Protein changes after siRNA knockdown of LIN28B in human Daoy medulloblastoma cells

LIN28B is an RNA-binding protein that blocks maturation of let-7 microRNAs and binds many mRNAs directly, and it is often expressed in embryonal tumours, including medulloblastoma. Daoy medulloblastoma cells, classed with the SHH subgroup, were transfected with a pool of siRNAs against LIN28B or with a non-targeting control pool and harvested after 96 hours. Whole-cell lysates were compared by label-free data-independent acquisition mass spectrometry.

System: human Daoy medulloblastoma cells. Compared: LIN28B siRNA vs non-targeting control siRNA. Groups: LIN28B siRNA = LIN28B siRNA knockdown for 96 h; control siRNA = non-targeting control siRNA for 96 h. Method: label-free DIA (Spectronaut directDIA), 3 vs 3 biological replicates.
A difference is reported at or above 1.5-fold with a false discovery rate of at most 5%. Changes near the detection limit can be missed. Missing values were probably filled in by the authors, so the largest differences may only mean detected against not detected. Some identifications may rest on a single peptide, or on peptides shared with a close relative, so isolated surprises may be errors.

Of 4852 proteins tested, 135 were higher and 106 lower in “LIN28B siRNA” than in “control siRNA”.

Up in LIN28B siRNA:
Tropomodulin-1 (TMOD1): 7.5×, q=9e-05; Heme oxygenase 1 (HMOX1): 5×, q=6e-06; Metalloproteinase inhibitor 1 (TIMP1): 4.7×, q=9e-05; BTB/POZ domain-containing protein KCTD12 (KCTD12): 4.4×, q=0.0003; Pre-B-cell leukemia transcription factor-interacting protein 1 (PBXIP1): 4.1×, q=7e-06; Visinin-like protein 1 (VSNL1): 4.1×, q=5e-05; Receptor for retinol uptake STRA6 (STRA6): 4×, q=6e-06; Prostaglandin G/H synthase 2 (PTGS2): 3.9×, q=0.0001; Metalloproteinase inhibitor 3 (TIMP3): 3.5×, q=6e-06; Interferon-induced protein with tetratricopeptide repeats 2 (IFIT2): 3×, q=0.0002.
PAX3- and PAX7-binding protein 1 (PAXBP1): 2.9×, q=0.002; Short-chain dehydrogenase/reductase 3 (DHRS3): 2.7×, q=0.001; Guanine nucleotide-binding protein G(o) subunit alpha (GNAO1): 2.5×, q=2e-05; Neurofilament light polypeptide (NEFL): 2.4×, q=6e-05; Tissue-type plasminogen activator (PLAT): 2.3×, q=0.0005; Beta-mannosidase (MANBA): 2.2×, q=0.008; UL16-binding protein 2 (ULBP2): 2.2×, q=0.0001; Ataxin-1 (ATXN1): 2.1×, q=0.0002; Antiviral innate immune response receptor RIG-I (RIGI): 2.1×, q=9e-05; Gap junction alpha-1 protein (GJA1): 2.1×, q=0.0006.
Protein GOLM2 (GOLM2): 2.1×, q=0.0002; Latent-transforming growth factor beta-binding protein 3 (LTBP3): 2.1×, q=0.009; Retinol dehydrogenase 10 (RDH10): 2.1×, q=0.0004; Palmdelphin (PALMD): 2.1×, q=0.01; Glypican-1 (GPC1): 2×, q=9e-05; Glypican-6 (GPC6): 2×, q=0.004; Glucose 1,6-bisphosphate synthase (PGM2L1): 2×, q=5e-05; Secreted frizzled-related protein 1 (SFRP1): 2×, q=0.0005; NAD(+) hydrolase SARM1 (SARM1): 2×, q=0.0002; Serine/threonine-protein kinase DCLK2 (DCLK2): 2×, q=0.004.
Integrin alpha-1 (ITGA1): 2×, q=0.0001; Prostaglandin F2 receptor negative regulator (PTGFRN): 1.9×, q=5e-05; UL16-binding protein 3 (ULBP3): 1.9×, q=0.0001; UDP-glucuronosyltransferase 1A8 (UGT1A8): 1.9×, q=0.0001; L-amino-acid oxidase (IL4I1): 1.9×, q=0.0001; Alpha-N-acetylgalactosaminidase (NAGA): 1.9×, q=0.0002; Sterile alpha motif domain-containing protein 9 (SAMD9): 1.9×, q=0.0002; Rho guanine nucleotide exchange factor 6 (ARHGEF6): 1.9×, q=0.01; Nucleoside diphosphate kinase 3 (NME3): 1.8×, q=0.0001; Synaptopodin (SYNPO): 1.8×, q=9e-05.
Reticulon-1 (RTN1): 1.8×, q=0.0002; Cytochrome P450 2S1 (CYP2S1): 1.8×, q=0.001; Interferon-induced protein with tetratricopeptide repeats 3 (IFIT3): 1.8×, q=0.0001; Plexin-A1 (PLXNA1): 1.8×, q=0.0001; GPI-N-acetylgalactosamine transferase PGAP4 (PGAP4): 1.8×, q=0.001; Integrin beta-3 (ITGB3): 1.8×, q=0.0008; Ribosyldihydronicotinamide dehydrogenase [quinone] (NQO2): 1.8×, q=0.002; 2'-5'-oligoadenylate synthase-like protein (OASL): 1.8×, q=0.0004; Semaphorin-7A (SEMA7A): 1.8×, q=0.0002; Dynein light chain Tctex-type 3 (DYNLT3): 1.8×, q=0.0002.
Sorting nexin-12 (SNX12): 1.8×, q=6e-05; GDH/6PGL endoplasmic bifunctional protein (H6PD): 1.8×, q=0.0001; Flavin reductase (NADPH) (BLVRB): 1.8×, q=0.0001; Integrin alpha-5 (ITGA5): 1.7×, q=9e-05; Glutathione S-transferase Mu 2 (GSTM2): 1.7×, q=0.0003; Sodium/hydrogen exchanger 1 (SLC9A1): 1.7×, q=0.004; Actin-binding LIM protein 3 (ABLIM3): 1.7×, q=0.03; Stromal interaction molecule 1 (STIM1): 1.7×, q=0.02; Endothelial lipase (LIPG): 1.7×, q=0.04; Collagen alpha-1(VII) chain (COL7A1): 1.7×, q=0.001.
Tissue alpha-L-fucosidase (FUCA1): 1.7×, q=9e-05; Deoxyribonuclease-2-alpha (DNASE2): 1.7×, q=0.03; Methylmalonate-semialdehyde/malonate-semialdehyde dehydrogenase [acylating], mitochondrial (ALDH6A1): 1.7×, q=0.0008; Angiopoietin-related protein 2 (ANGPTL2): 1.7×, q=0.0002; Ubiquitin-like protein ISG15 (ISG15): 1.7×, q=0.0001; Squalene monooxygenase (SQLE): 1.7×, q=0.0006; Signal transducer and activator of transcription 2 (STAT2): 1.7×, q=9e-05; Insulin-like growth factor-binding protein 7 (IGFBP7): 1.7×, q=0.0005; CD82 antigen (CD82): 1.7×, q=0.0006; Solute carrier family 2, facilitated glucose transporter member 3 (SLC2A3): 1.7×, q=0.0002.
NPC intracellular cholesterol transporter 2 (NPC2): 1.7×, q=0.0002; GRB10-interacting GYF protein 1 (GIGYF1): 1.7×, q=0.004; Cdc42 effector protein 4 (CDC42EP4): 1.7×, q=0.0002; 4-aminobutyrate aminotransferase, mitochondrial (ABAT): 1.7×, q=0.001; 2,4-dienoyl-CoA reductase [(3E)-enoyl-CoA-producing], mitochondrial (DECR1): 1.7×, q=0.0005; Protein S100-A8 (S100A8): 1.6×, q=0.04; Lysosomal thioesterase PPT2 (PPT2): 1.6×, q=0.0002; Reticulophagy regulator 3 (RETREG3): 1.6×, q=9e-05; CD9 antigen (CD9): 1.6×, q=0.0002; Putative ATP-dependent RNA helicase DHX57 (DHX57): 1.6×, q=0.03.
Vascular cell adhesion protein 1 (VCAM1): 1.6×, q=0.0007; Phosphatidate cytidylyltransferase 2 (CDS2): 1.6×, q=0.0002; Limbic system-associated membrane protein (LSAMP): 1.6×, q=0.003; Probable arginine--tRNA ligase, mitochondrial (RARS2): 1.6×, q=0.01; mRNA decay activator protein ZFP36L1 (ZFP36L1): 1.6×, q=0.0007; BPTF-associated chromatin complex component 1 (BACC1): 1.6×, q=0.0004; Insulin-like growth factor-binding protein 2 (IGFBP2): 1.6×, q=0.002; CDP-diacylglycerol--inositol 3-phosphatidyltransferase (CDIPT): 1.6×, q=0.0003; Peroxisomal acyl-coenzyme A oxidase 1 (ACOX1): 1.6×, q=9e-05; Adenosine 5'-monophosphoramidase HINT3 (HINT3): 1.6×, q=0.0007.
Arf-GAP with coiled-coil, ANK repeat and PH domain-containing protein 2 (ACAP2): 1.6×, q=0.008; Major vault protein (MVP): 1.6×, q=0.0002; Lymphocyte function-associated antigen 3 (CD58): 1.6×, q=0.006; Retinaldehyde dehydrogenase 3 (ALDH1A3): 1.6×, q=0.0001; Smad nuclear-interacting protein 1 (SNIP1): 1.6×, q=0.0002; Calretinin (CALB2): 1.6×, q=0.0004; STARD3 N-terminal-like protein (STARD3NL): 1.6×, q=0.006; Latent-transforming growth factor beta-binding protein 1 (LTBP1): 1.6×, q=0.005; Ubiquitin-like modifier-activating enzyme 7 (UBA7): 1.6×, q=0.004; Phosphatidylinositol-3,5-bisphosphate 3-phosphatase MTMR14 (MTMR14): 1.6×, q=0.03.
Acyl-CoA synthetase short-chain family member 3, mitochondrial (ACSS3): 1.6×, q=0.002; Exocyst complex component 6B (EXOC6B): 1.6×, q=0.02; Calcium/calmodulin-dependent protein kinase type II subunit delta (CAMK2D): 1.6×, q=0.004; Protein mono-ADP-ribosyltransferase PARP9 (PARP9): 1.6×, q=0.002; Protein S100-A4 (S100A4): 1.6×, q=0.0008; Serine/threonine-protein kinase DCLK1 (DCLK1): 1.6×, q=0.0005; Tenascin (TNC): 1.6×, q=0.0001; Mannosyl-oligosaccharide 1,2-alpha-mannosidase IA (MAN1A1): 1.6×, q=0.006; Oxygen-dependent coproporphyrinogen-III oxidase, mitochondrial (CPOX): 1.6×, q=0.0001; EPM2A-interacting protein 1 (EPM2AIP1): 1.6×, q=0.007.
Isobutyryl-CoA dehydrogenase, mitochondrial (ACAD8): 1.6×, q=0.03; Putative phospholipase B-like 2 (PLBD2): 1.6×, q=0.0002; Deaminated glutathione amidase (NIT1): 1.6×, q=0.0003; E3 ubiquitin-protein ligase TRIM47 (TRIM47): 1.6×, q=0.0007; ORM1-like protein 3 (ORMDL3): 1.6×, q=0.01; Discoidin, CUB and LCCL domain-containing protein 2 (DCBLD2): 1.6×, q=0.0004; 5'-3' exonuclease PLD3 (PLD3): 1.6×, q=0.0002; V-type proton ATPase 116 kDa subunit a 1 (ATP6V0A1): 1.5×, q=0.0002; Gelsolin (GSN): 1.5×, q=0.0001; Lysine-specific demethylase 5C (KDM5C): 1.5×, q=0.008.
G-protein coupled receptor family C group 5 member C (GPRC5C): 1.5×, q=0.0009; Guanylate-binding protein 4 (GBP4): 1.5×, q=0.003; Pleckstrin homology domain-containing family O member 2 (PLEKHO2): 1.5×, q=0.0005; Torsin-3A (TOR3A): 1.5×, q=0.002; Embigin (EMB): 1.5×, q=0.01; Ubiquitin-conjugating enzyme E2 Z (UBE2Z): 1.5×, q=0.0008; N-acetyl-D-glucosamine kinase (NAGK): 1.5×, q=0.0001; Exostosin-like 2 (EXTL2): 1.5×, q=0.003; Tripartite motif-containing protein 16 (TRIM16): 1.5×, q=0.0002; Glypican-4 (GPC4): 1.5×, q=0.0008.
BSD domain-containing protein 1 (BSDC1): 1.5×, q=0.003; Metal transporter CNNM3 (CNNM3): 1.5×, q=0.0005; Spectrin beta chain, non-erythrocytic 2 (SPTBN2): 1.5×, q=0.02; TBC1 domain family member 13 (TBC1D13): 1.5×, q=0.02; All-trans-retinol 13,14-reductase (RETSAT): 1.5×, q=0.0002.

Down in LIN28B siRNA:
Metastasis-associated in colon cancer protein 1 (MACC1): 4.5×, q=0.002; Melanoma-associated antigen 6 (MAGEA6): 3.4×, q=0.01; Gamma-parvin (PARVG): 2.6×, q=0.0002; Kinesin-like protein KIFC1 (KIFC1): 2.6×, q=0.05; DNA mismatch repair protein Msh6 (MSH6): 2.5×, q=0.03; Cyclin-L1 (CCNL1): 2.4×, q=0.001; Protein-lysine 6-oxidase (LOX): 2.4×, q=1e-05; Protein C-ets-1 (ETS1): 2.2×, q=0.0005; Serine/threonine-protein kinase N2 (PKN2): 2.2×, q=2e-05; Core-binding factor subunit beta (CBFB): 2.1×, q=0.0002; Calcium/calmodulin-dependent protein kinase kinase 1 (CAMKK1): 2.1×, q=0.0002; Tissue factor (F3): 2.1×, q=0.005; Integrin beta-8 (ITGB8): 2.1×, q=0.001; Tubulin beta-4A chain (TUBB4A): 2.1×, q=0.02; Ras-related protein Rab-3B (RAB3B): 2.1×, q=0.0005; Tyrosine-protein kinase receptor UFO (AXL): 2.1×, q=0.0001; UDP-N-acetylhexosamine pyrophosphorylase (UAP1): 2.1×, q=2e-05.
Thymidylate synthase (TYMS): 2.1×, q=9e-05; Actin-related protein 8 (ACTR8): 2×, q=0.0005; Extracellular matrix protein 1 (ECM1): 2×, q=0.0009; Ras-related protein Rab-5C (RAB5C): 1.9×, q=4e-05; THO complex subunit 7 (THOC7): 1.9×, q=0.001; Mothers against decapentaplegic homolog 5 (SMAD5): 1.9×, q=0.002; Bifunctional methylenetetrahydrofolate dehydrogenase/cyclohydrolase, mitochondrial (MTHFD2): 1.9×, q=0.0002; Calponin-3 (CNN3): 1.8×, q=5e-05; Procollagen C-endopeptidase enhancer 1 (PCOLCE): 1.8×, q=0.0001; Apoptotic protease-activating factor 1 (APAF1): 1.8×, q=0.001; Unconventional myosin-XIX (MYO19): 1.8×, q=0.0006; Elongation factor 1-alpha 2 (EEF1A2): 1.8×, q=0.003; Protein MAK16 homolog (MAK16): 1.7×, q=0.0002; TELO2-interacting protein 1 homolog (TTI1): 1.7×, q=0.0001; E3 ubiquitin-protein ligase UHRF1 (UHRF1): 1.7×, q=0.006; Probable rRNA-processing protein EBP2 (EBNA1BP2): 1.7×, q=0.0004; Guanine nucleotide-binding protein subunit beta-4 (GNB4): 1.7×, q=0.0005.
Annexin A3 (ANXA3): 1.7×, q=9e-05; Transmembrane protein 33 (TMEM33): 1.7×, q=0.0001; Importin subunit alpha-5 (KPNA1): 1.7×, q=0.0001; Equilibrative nucleoside transporter 1 (SLC29A1): 1.7×, q=0.0009; Interferon-related developmental regulator 1 (IFRD1): 1.7×, q=0.0002; Hsp90 co-chaperone Cdc37 (CDC37): 1.7×, q=0.0001; Polycomb protein SUZ12 (SUZ12): 1.7×, q=0.001; WD repeat-containing protein 43 (WDR43): 1.7×, q=0.0004; Monoglyceride lipase (MGLL): 1.7×, q=0.0004; UDP-N-acetylhexosamine pyrophosphorylase-like protein 1 (UAP1L1): 1.7×, q=0.0002; Palladin (PALLD): 1.7×, q=9e-05; Paraneoplastic antigen Ma2 (PNMA2): 1.7×, q=0.0008; Leucine zipper transcription factor-like protein 1 (LZTFL1): 1.7×, q=0.0002; Sperm-associated antigen 5 (SPAG5): 1.7×, q=0.0008; Acidic leucine-rich nuclear phosphoprotein 32 family member B (ANP32B): 1.7×, q=9e-05; Small ribosomal subunit protein eS7 (RPS7): 1.7×, q=0.0004; Transmembrane protein 14C (TMEM14C): 1.7×, q=0.0003.
Polyamine-transporting ATPase 13A3 (ATP13A3): 1.7×, q=0.0008; Fanconi anemia group G protein (FANCG): 1.7×, q=0.02; Pre-rRNA-processing protein TSR1 homolog (TSR1): 1.7×, q=9e-05; Death-associated protein kinase 1 (DAPK1): 1.7×, q=0.005; 18S rRNA (guanine-N(7))-methyltransferase (BUD23): 1.7×, q=0.0002; Methionine-R-sulfoxide reductase B3 (MSRB3): 1.7×, q=0.01; Ribosome biogenesis protein BRX1 homolog (BRIX1): 1.7×, q=0.0006; THO complex subunit 5 (THOC5): 1.7×, q=0.002; TELO2-interacting protein 2 (TTI2): 1.6×, q=0.0008; Mannose-6-phosphate isomerase (MPI): 1.6×, q=0.04; SUN domain-containing protein 1 (SUN1): 1.6×, q=0.0007; Trinucleotide repeat-containing gene 6A protein (TNRC6A): 1.6×, q=0.004; Probable ribosome biogenesis protein RLP24 (RSL24D1): 1.6×, q=0.004; Small ribosomal subunit protein eS4, X isoform (RPS4X): 1.6×, q=0.0001; Transcription initiation factor TFIID subunit 5 (TAF5): 1.6×, q=0.006; Coilin (COIL): 1.6×, q=0.0002; Ubiquitin carboxyl-terminal hydrolase 33 (USP33): 1.6×, q=0.01.
Ribosomal L1 domain-containing protein 1 (RSL1D1): 1.6×, q=0.002; Acyl-CoA (8-3)-desaturase (FADS1): 1.6×, q=0.02; Large ribosomal subunit protein eL38 (RPL38): 1.6×, q=0.002; CDK2-associated and cullin domain-containing protein 1 (CACUL1): 1.6×, q=0.002; Calcium/calmodulin-dependent protein kinase type II subunit gamma (CAMK2G): 1.6×, q=0.0005; Cytochrome c1, heme protein, mitochondrial (CYC1): 1.6×, q=0.0009; CCR4-NOT transcription complex subunit 8 (CNOT8): 1.6×, q=0.002; Cyclin-dependent kinase 6 (CDK6): 1.6×, q=0.0001; Translation machinery-associated protein 7 (TMA7): 1.6×, q=0.003; Protein CUSTOS (CUSTOS): 1.6×, q=0.002; Ribonuclease H2 subunit B (RNASEH2B): 1.6×, q=0.0008; Apoptosis inhibitor 5 (API5): 1.6×, q=0.0001; Calcium-binding protein 39 (CAB39): 1.6×, q=0.0001; Mitochondrial import inner membrane translocase subunit TIM14 (DNAJC19): 1.6×, q=0.01; EARP and GARP complex-interacting protein 1 (EIPR1): 1.6×, q=0.02; Gamma-tubulin complex component 4 (TUBGCP4): 1.6×, q=0.006; Secernin-3 (SCRN3): 1.5×, q=0.0009.
ADP-ribosylation factor GTPase-activating protein 1 (ARFGAP1): 1.5×, q=0.0001; Large ribosomal subunit protein uL14 (RPL23): 1.5×, q=0.0002; Programmed cell death protein 2-like (PDCD2L): 1.5×, q=0.0008; Phosphatidylinositol-3-phosphatase SAC1 (SACM1L): 1.5×, q=0.0001; Small ribosomal subunit protein uS17 (RPS11): 1.5×, q=0.0004; Telomere-associated protein RIF1 (RIF1): 1.5×, q=0.004; Small ribosomal subunit protein uS19 (RPS15): 1.5×, q=0.003; PRKC apoptosis WT1 regulator protein (PAWR): 1.5×, q=0.0005; Cystathionine beta-synthase (CBS): 1.5×, q=0.006; Nucleolar RNA helicase 2 (DDX21): 1.5×, q=0.0004; DNA-directed RNA polymerase III subunit RPC1 (POLR3A): 1.5×, q=0.002; Rabankyrin-5 (ANKFY1): 1.5×, q=0.0001; Tyrosine-protein kinase BAZ1B (BAZ1B): 1.5×, q=0.0007; N-acetylgalactosaminyltransferase 7 (GALNT7): 1.5×, q=0.0005; Argininosuccinate synthase (ASS1): 1.5×, q=0.0004; Equilibrative nucleobase transporter 1 (SLC43A3): 1.5×, q=0.0003; Sorting nexin-18 (SNX18): 1.5×, q=0.0003.
Ribosomal RNA-processing protein 8 (RRP8): 1.5×, q=0.003; Nucleolar protein 6 (NOL6): 1.5×, q=0.0004; Ribonuclease H2 subunit C (RNASEH2C): 1.5×, q=0.0003; U3 small nucleolar RNA-associated protein 4 homolog (UTP4): 1.5×, q=0.0002.

Among proteins higher after knockdown are several retinoid-handling proteins (STRA6, RDH10, DHRS3), interferon-responsive proteins (IFIT2, RIG-I, PARP9) and neuronal proteins (NEFL, VSNL1, GNAO1), while lower ones include proliferation-linked enzymes and motors such as thymidylate synthase, MTHFD2 and KIFC1. Ribosomal proteins as a group lean slightly lower. Because siRNA pools can have off-target effects and the comparison rests on a single knockdown reagent, individual changes should be read with that in mind.